WDHD1 (WD repeat and HMG-box DNA binding protein 1), Sus scrofa

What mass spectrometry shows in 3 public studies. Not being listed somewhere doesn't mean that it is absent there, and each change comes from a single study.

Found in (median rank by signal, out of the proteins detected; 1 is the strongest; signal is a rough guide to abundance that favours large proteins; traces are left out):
- granulosa cells: rank 2000 of 3100 (1 study)
- pancreas: rank 3500 of 6000 (1 study)
- pancreatic ductal organoids: rank 4600 of 8300 (1 study)